# Ribosomal protein L37 (Tc00.1047053506885.14) in Trypanosoma cruzi

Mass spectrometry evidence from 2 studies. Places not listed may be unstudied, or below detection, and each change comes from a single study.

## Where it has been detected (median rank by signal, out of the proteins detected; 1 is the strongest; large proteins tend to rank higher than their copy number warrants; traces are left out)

cultured cells [#450 of 1900 (1 study)]
cultured cells [#1000 of 2600 (2 studies, 150 to 1900)]

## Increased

Trypanosoma cruzi Sylvio X10 amastigotes purified from infected H9-C2 cardiomyocyte cultures vs Trypanosoma cruzi Sylvio X10 epimastigotes from axenic culture; amastigotes vs epimastigotes: 2.4x (n=4)
Trypanosoma cruzi Sylvio X10 cell culture-derived trypomastigotes from infected H9-C2 cardiomyocyte cultures vs Trypanosoma cruzi Sylvio X10 epimastigotes from axenic culture; cell-derived trypomastigotes vs epimastigotes: 8.1x (n=4)